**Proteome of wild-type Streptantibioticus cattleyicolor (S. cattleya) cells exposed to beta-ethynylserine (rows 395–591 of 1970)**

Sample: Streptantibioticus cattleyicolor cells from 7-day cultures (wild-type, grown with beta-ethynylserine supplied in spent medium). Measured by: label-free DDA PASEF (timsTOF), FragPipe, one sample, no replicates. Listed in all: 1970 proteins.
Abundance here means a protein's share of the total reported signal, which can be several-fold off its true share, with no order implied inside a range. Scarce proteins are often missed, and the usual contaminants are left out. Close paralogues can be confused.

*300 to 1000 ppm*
symbol,protein
adk,Adenylate kinase
alc,Probable allantoicase
argH,Argininosuccinate lyase
aroA,3-phosphoshikimate 1-carboxyvinyltransferase
aroB,3-dehydroquinate synthase
atpH,ATP synthase subunit delta
besA,L-propargylglycine--L-glutamate ligase
clpP,ATP-dependent Clp protease proteolytic subunit
cysS,Cysteine--tRNA ligase
dxs,1-deoxy-D-xylulose-5-phosphate synthase
frr,Ribosome-recycling factor
gatB,Aspartyl/glutamyl-tRNA(Asn/Gln) amidotransferase subunit B
glnE,Bifunctional glutamine synthetase adenylyltransferase/adenylyl-removing enzyme
gpmA,"2,3-bisphosphoglycerate-dependent phosphoglycerate mutase"
guaB,Inosine-5'-monophosphate dehydrogenase
htpX,Protease HtpX homolog
hutU,Urocanate hydratase
ileS,Isoleucine--tRNA ligase
infC,Translation initiation factor IF-3
ispG,4-hydroxy-3-methylbut-2-en-1-yl diphosphate synthase (flavodoxin)
lysS,Lysine--tRNA ligase
mfd,Transcription-repair-coupling factor
murG,UDP-N-acetylglucosamine--N-acetylmuramyl-(pentapeptide) pyrophosphoryl-undecaprenol N-acetylglucosamine transferase
nuoI,NADH-quinone oxidoreductase subunit I
nusA,Transcription termination/antitermination protein NusA
ppa,Inorganic pyrophosphatase
prcA,Proteasome subunit alpha
purH,Bifunctional purine biosynthesis protein PurH
ribH,"6,7-dimethyl-8-ribityllumazine synthase"
rplN,Large ribosomal subunit protein uL14
rpmC,Large ribosomal subunit protein uL29
rpsO,Small ribosomal subunit protein uS15
SCATT_01230,Dihydrolipoyl dehydrogenase
SCATT_03470,Putative secreted tripeptidyl aminopeptidase
SCATT_03630,Methyltransferase type 11 domain-containing protein
SCATT_03900,DSBA-like thioredoxin domain-containing protein
SCATT_06640,Uncharacterized protein
SCATT_06690,Enoyl reductase (ER) domain-containing protein
SCATT_06840,Mini-circle protein
SCATT_06940,Peptidase S9 prolyl oligopeptidase active site domain protein
SCATT_07080,Oxidoreductase
SCATT_07580,chorismate mutase
SCATT_07620,Putative acyl-coA dehydrogenase
SCATT_07720,"Dihydroxyacetone kinase, DhaK subunit"
SCATT_07810,TerD domain-containing protein
SCATT_08760,Roadblock/LAMTOR2 domain-containing protein
SCATT_08930,Oxidoreductase
SCATT_08960,Acyl-CoA dehydrogenase domain protein
SCATT_08970,Putative oxidoreductase
SCATT_08990,"Acyl-CoA synthetase, long chain-fatty acid:CoA ligase"
SCATT_09170,Alcohol dehydrogenase (Zinc-binding) protein
SCATT_09290,Streptogrisin-B
SCATT_10090,Enoyl-[acyl-carrier-protein] reductase
SCATT_10780,cysteine desulfurase
SCATT_10820,SUF system FeS cluster assembly SufBD N-terminal domain-containing protein
SCATT_10880,Amidohydrolase-related domain-containing protein
SCATT_11080,Mycothiol-dependent maleylpyruvate isomerase
SCATT_11140,Putative TerD-family protein
SCATT_11160,WGR domain-containing protein
SCATT_12390,Cold shock-like protein CspD
SCATT_12450,DUF6879 domain-containing protein
SCATT_12750,Cytochrome bc1 complex cytochrome c subunit
SCATT_12800,Cytochrome c oxidase subunit 1
SCATT_13340,Maltose permease
SCATT_13570,Lipoprotein
SCATT_13610,Pyridine nucleotide-disulfide oxidoreductase domain-containing protein 2
SCATT_13940,3-ketoacyl-(Acyl-carrier-protein) reductase
SCATT_13970,UfaA2 protein
SCATT_14180,Membrane translocator
SCATT_15340,RNA polymerase sigma factor
SCATT_15670,Oxidoreductase
SCATT_16050,Putative long chain fatty acid:CoA ligase
SCATT_17100,Lsr2-like protein
SCATT_18570,AraC family transcription regulator
SCATT_19080,"2-hydroxyhepta-2,4-diene-1,7-dioate isomerase"
SCATT_19900,Binding-protein-dependent transport systems inner membrane component
SCATT_20710,Lysine/ornithine decarboxylase
SCATT_21230,Two-component system response regulator
SCATT_21690,NB-ARC domain-containing protein
SCATT_21750,Molybdopterin molybdenumtransferase
SCATT_21780,Putative penicillin acylase
SCATT_21940,NADH dehydrogenase (Ubiquinone)
SCATT_22040,Uncharacterized protein
SCATT_23200,DNA-binding protein
SCATT_23420,Putative hydroxylase
SCATT_23500,ATP-grasp domain-containing protein
SCATT_23890,DNA-binding protein
SCATT_23930,Putative sugar-phosphate dehydrogenase
SCATT_24040,DUF3027 domain-containing protein
SCATT_24370,Trehalose 6-phosphate phosphatase
SCATT_24910,Heparin binding hemagglutinin HbhA
SCATT_28740,Endoribonuclease L-PSP/chorismate mutase-like domain-containing protein
SCATT_29200,histidine kinase
SCATT_29630,Oxidoreductase
SCATT_30050,YcnI-like domain-containing protein
SCATT_30070,Electron transport protein SCO1/SenC
SCATT_30340,Nitrilase/cyanide hydratase and apolipoprotein N-acyltransferase
SCATT_30390,Putative branched-chain alpha keto acid dehydrogenase E1 alpha subunit
SCATT_30670,PAS domain-containing protein
SCATT_31360,Alanine racemase N-terminal domain-containing protein
SCATT_31810,Putative serine/threonine phosphatase
SCATT_32810,NAD-dependent epimerase/dehydratase
SCATT_33720,Uncharacterized protein
SCATT_34140,Delta-aminolevulinic acid dehydratase
SCATT_34340,Menaquinone biosynthesis decarboxylase
SCATT_34670,DNA-binding protein
SCATT_35110,UPF0234 protein SCATT_35110
SCATT_35340,GltA
SCATT_35390,NAD(P)-binding domain-containing protein
SCATT_35430,MaoC-like domain-containing protein
SCATT_36870,MoxR-like ATPase
SCATT_37210,Lactococcin 972 family bacteriocin
SCATT_37970,Phosphomannomutase
SCATT_38020,DeoR family transcriptional regulator
SCATT_38120,Probable enoyl-CoA hydratase EchA17
SCATT_39070,Putative polyphosphate glucokinase
SCATT_39460,Integral membrane protein
SCATT_39610,BldKD putative oligopeptide ABC transporter subunit
SCATT_39650,Peptidase
SCATT_39700,ABC transporter ATP-binding protein
SCATT_39820,Dihydropteroate synthase
SCATT_40330,Peptidase
SCATT_40480,Hydrolase
SCATT_40630,Putative tetR family transcriptional regulator
SCATT_41030,Dehydrogenase
SCATT_41500,Putative Na+/H+ antiporter
SCATT_43840,Transcription regulator AsnC/Lrp ligand binding domain-containing protein
SCATT_43910,Uncharacterized protein
SCATT_44550,Aspartate aminotransferase family protein
SCATT_44570,Aldehyde Dehydrogenase
SCATT_44670,4-aminobutyrate aminotransferase
SCATT_44700,Aldehyde dehydrogenase
SCATT_45140,Regulatory protein
SCATT_45270,ATP-dependent DNA helicase
SCATT_46060,Protease
SCATT_46460,Peptidase C14 caspase catalytic subunit
SCATT_46750,Fatty acid oxidation complex alpha-subunit
SCATT_46860,Uncharacterized protein
SCATT_47030,Malto-oligosyltrehalose trehalohydrolase
SCATT_47050,AAA+ ATPase domain-containing protein
SCATT_47100,Putative glycogen debranching enzyme
SCATT_47580,Acyl-CoA synthetase
SCATT_47730,Uricase
SCATT_47970,IolD protein
SCATT_48440,AAA+ ATPase domain-containing protein
SCATT_48570,Polyketide cyclase/dehydrase
SCATT_48610,Methyltransferase domain-containing protein
SCATT_49030,Uncharacterized protein
SCATT_50490,Putative phytoene dehydrogenase (Phytoene desaturase)
SCATT_50880,3-oxoacyl-ACP reductase
SCATT_51220,FMN-dependent monooxygenase
SCATT_51240,Phosphatase
SCATT_51440,Putative glycerol-3-phosphate dehydrogenase
SCATT_51480,Methionine synthase
SCATT_52810,Cellulose synthase
SCATT_53820,Peptidase C39-like domain-containing protein
SCATT_54220,Putative oxidoreductase
SCATT_56820,3'-hydroxymethylcephem-O-carbamoyltransferase
SCATT_57680,3-demethylubiquinone-9 3-methyltransferase
SCATT_p02790,Oxidase
SCATT_p02910,Glycoside hydrolase family 37
SCATT_p03820,Putative hydrolase
SCATT_p04130,Uncharacterized protein
SCATT_p04220,Beta-ketoacyl synthase
SCATT_p04230,8-amino-7-oxononanoate synthase
SCATT_p04840,histidine kinase
SCATT_p06080,Putative heat shock protein
SCATT_p06160,Putative hydrolase
SCATT_p06550,Glyoxalase-like domain-containing protein
SCATT_p06810,Putative hydrolase
SCATT_p08140,Methyltransferase domain-containing protein
SCATT_p08710,Glutaredoxin domain-containing protein
SCATT_p08860,Uncharacterized protein
SCATT_p09380,Cytochrome P450 monooxygenase CYP105S1
SCATT_p09580,ABC transporter binding protein
SCATT_p09810,Hydrolase
SCATT_p09900,Pyrroline-5-carboxylate reductase catalytic N-terminal domain-containing protein
SCATT_p10400,DUF4185 domain-containing protein
SCATT_p11070,Nonribosomal peptide synthetase
SCATT_p11110,Cytochrome P450-like protein
SCATT_p11150,Mini-circle protein
SCATT_p13030,Flavin-nucleotide-binding protein
SCATT_p13620,Phage tail protein
SCATT_p15780,"MmcH, putative"
SCATT_p15810,Radical SAM domain-containing protein
SCATT_p16280,DNA-binding protein
SCATT_p16500,Cna B domain-containing protein
SCATT_p16550,Alpha/beta hydrolase fold protein
sigA,RNA polymerase sigma factor SigA
tal,Transaldolase
tatA,Sec-independent protein translocase protein TatA
thrS,Threonine--tRNA ligase
tpiA,Triosephosphate isomerase
trpB,Tryptophan synthase beta chain
upp,Uracil phosphoribosyltransferase
uvrA,UvrABC system protein A
valS,Valine--tRNA ligase